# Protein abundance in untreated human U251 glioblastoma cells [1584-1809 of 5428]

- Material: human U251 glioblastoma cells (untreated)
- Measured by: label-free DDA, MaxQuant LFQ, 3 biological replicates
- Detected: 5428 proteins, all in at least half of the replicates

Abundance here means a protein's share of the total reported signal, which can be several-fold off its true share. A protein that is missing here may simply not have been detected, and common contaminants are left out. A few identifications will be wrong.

MYEF2: 89 ppm; SEC16A: 89 ppm; HTATSF1: 89 ppm; RAB8A: 89 ppm; NIPSNAP2: 89 ppm; RPL29: 89 ppm; NDUFA10: 89 ppm; MBNL1: 89 ppm; GPM6A: 89 ppm; TRIM2: 89 ppm; POLR2A: 88 ppm; METAP2: 88 ppm; CRTAP: 88 ppm; LIMCH1: 88 ppm; SLC25A1: 88 ppm; GRPEL1: 88 ppm; GFRA1: 88 ppm; PARVA: 88 ppm; TMEM165: 88 ppm; AK1: 88 ppm; PCNP: 88 ppm; SUGP2: 88 ppm; SLC12A2: 88 ppm.
GIT1: 88 ppm; INF2: 88 ppm; IDH3G: 88 ppm; SLC16A1: 87 ppm; GALK1: 87 ppm; PBK: 87 ppm; LMCD1: 87 ppm; PDCL3: 87 ppm; XPO7: 87 ppm; UCHL5: 87 ppm; FAM114A1: 87 ppm; WASHC5: 87 ppm; DDX18: 87 ppm; MCMBP: 87 ppm; COPZ1: 87 ppm; UFD1: 87 ppm; M6PR: 87 ppm; DCXR: 86 ppm; NAGK: 86 ppm; RAD21: 86 ppm; ARHGAP29: 86 ppm; NDC80: 86 ppm; HADH: 86 ppm.
EPS15: 86 ppm; MYO1B: 86 ppm; RPA3: 86 ppm; COASY: 86 ppm; CRKL: 86 ppm; ABHD10: 86 ppm; GTF2F2: 86 ppm; PRPF4: 86 ppm; BPNT1: 85 ppm; HNRNPH2: 85 ppm; SORT1: 85 ppm; MRPL37: 85 ppm; ATXN10: 85 ppm; CD99: 85 ppm; ETHE1: 85 ppm; ARPC5L: 85 ppm; DAD1: 85 ppm; ARPP19: 85 ppm; SNRPF: 84 ppm; CCDC6: 84 ppm; EPHA3: 84 ppm; MAVS: 84 ppm; CDH11: 84 ppm.
SACM1L: 84 ppm; POLDIP2: 84 ppm; PRPF40A: 84 ppm; ECHDC1: 84 ppm; CDK5RAP3: 84 ppm; AFG2A: 83 ppm; VCPIP1: 83 ppm; KIF4A: 83 ppm; CD2AP: 83 ppm; TIPRL: 83 ppm; ARFIP1: 83 ppm; ZC3H15: 83 ppm; PSMD9: 83 ppm; PTGR1: 83 ppm; WDR44: 82 ppm; PARP4: 82 ppm; PPME1: 82 ppm; ELP1: 82 ppm; RRM2: 82 ppm; UBR1: 82 ppm; ATP6V1F: 82 ppm; FAT3: 82 ppm; PCBD1: 82 ppm.
ECI2: 82 ppm; ROCK1: 82 ppm; ILK: 82 ppm; ME2: 82 ppm; RBM25: 82 ppm; RELA: 81 ppm; PNPT1: 81 ppm; DNPEP: 81 ppm; CEP55: 81 ppm; DHX36: 81 ppm; MCCC1: 81 ppm; SNX12: 81 ppm; CADM1: 81 ppm; PSMB8: 81 ppm; ATP5MK: 81 ppm; THOC2: 81 ppm; EIF4A2: 81 ppm; MMP14: 81 ppm; TMEM33: 81 ppm; BIRC6: 81 ppm; DAP3: 81 ppm; AHCYL1: 81 ppm; AIP: 80 ppm.
THOC3: 80 ppm; PDPR: 80 ppm; CELF1: 80 ppm; IKBIP: 80 ppm; SLC16A3: 80 ppm; COPS6: 80 ppm; TFAM: 80 ppm; SH3PXD2B: 80 ppm; GOLPH3: 80 ppm; TP53: 80 ppm; EXOC2: 79 ppm; CYB5R1: 79 ppm; BCAT1: 79 ppm; TICAM2/TMED7: 79 ppm; TBC1D23: 79 ppm; GLIPR2: 79 ppm; RPE: 79 ppm; QDPR: 79 ppm; CARS2: 79 ppm; SLIT2: 79 ppm; RAB1A: 79 ppm; PBDC1: 79 ppm; KIF11: 79 ppm.
SCYL1: 79 ppm; STX7: 79 ppm; VAPB: 78 ppm; SLC25A24: 78 ppm; CBX5: 78 ppm; PCYT2: 78 ppm; GALE: 78 ppm; ARF5: 78 ppm; PPID: 78 ppm; CD151: 78 ppm; PDZRN3: 78 ppm; ATP1B1: 77 ppm; BCAS2: 77 ppm; SH3BGRL: 77 ppm; GOLIM4: 77 ppm; ATP6V0D1: 77 ppm; ATP5MG: 77 ppm; CARM1: 77 ppm; RFC5: 77 ppm; ECH1: 77 ppm; CENPF: 77 ppm; NSDHL: 76 ppm; RAB3GAP2: 76 ppm.
CSK: 76 ppm; AIFM2: 76 ppm; HCCS: 76 ppm; GORASP2: 76 ppm; OSGEP: 76 ppm; RRAGC: 76 ppm; VAC14: 76 ppm; ZW10: 76 ppm; SUPT5H: 76 ppm; SUGT1: 76 ppm; ANKRD17: 76 ppm; NRAS: 75 ppm; LANCL2: 75 ppm; ADI1: 75 ppm; PLPBP: 75 ppm; GMPPB: 75 ppm; SEC24A: 75 ppm; LYPLA2: 75 ppm; AP3M1: 75 ppm; ACADM: 75 ppm; NUP88: 75 ppm; TMED4: 75 ppm; SCCPDH: 75 ppm.
TIMM50: 75 ppm; FKBP8: 75 ppm; RTN1: 74 ppm; PGAM5: 74 ppm; NUP107: 74 ppm; SPC24: 74 ppm; SNTB2: 74 ppm; COX6C: 74 ppm; PDE12: 74 ppm; FAM98A: 74 ppm; EBP: 74 ppm; OXCT1: 74 ppm; LACTB2: 74 ppm; TRIP12: 74 ppm; WDR12: 73 ppm; TTC1: 73 ppm; TOMM34: 73 ppm; UBXN6: 73 ppm; GATC: 73 ppm; HDGFL2: 73 ppm; CIAO1: 73 ppm; POP1: 73 ppm; MPI: 73 ppm.
MAD2L1: 73 ppm; MRTO4: 73 ppm; PXN: 73 ppm; ATP6V1G1: 73 ppm; SDF2: 73 ppm; PPP1R2/PPP1R2B: 73 ppm; PKN2: 73 ppm; SRRM1: 72 ppm; NHERF1: 72 ppm; TOR1AIP2: 72 ppm; NHLRC2: 72 ppm; TTC19: 72 ppm; ALDH3A2: 72 ppm; FHOD1: 72 ppm; TCEA1: 72 ppm; RABGAP1: 72 ppm; NUFIP2: 72 ppm; LYAR: 72 ppm; FAHD2A/FAHD2B: 72 ppm.